# Protein LOC689899 (LOC689899) in Rattus norvegicus

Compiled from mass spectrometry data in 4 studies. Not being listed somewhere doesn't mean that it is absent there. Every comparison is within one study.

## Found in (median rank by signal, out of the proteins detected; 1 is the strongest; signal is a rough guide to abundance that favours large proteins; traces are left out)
  right ventricle | #760 of 5300 (1 study)
  periodontal ligament | #270 of 600 (1 study)
  left ventricle | #830 of 5400 (1 study)
  right atrium | #920 of 5700 (1 study)
  left atrium | #1000 of 5600 (1 study)

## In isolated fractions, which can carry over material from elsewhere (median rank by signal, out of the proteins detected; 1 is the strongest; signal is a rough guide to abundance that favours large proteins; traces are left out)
  L6 myoblasts, membranes | #420 of 6200 (1 study)

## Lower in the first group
  membrane-enriched fraction of rat L6 myoblast cell line differentiated into myotubes; 3 days of differentiation vs undifferentiated myoblasts: 1.4× (n=3)
  membrane-enriched fraction of rat L6 myoblast cell line differentiated into myotubes; 7-day myotubes vs undifferentiated myoblasts: 1.4× (n=3)

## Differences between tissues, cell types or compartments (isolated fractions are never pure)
  Rattus norvegicus brain; synaptic vesicle fraction vs synaptosome fraction: 3.2× higher (n=3)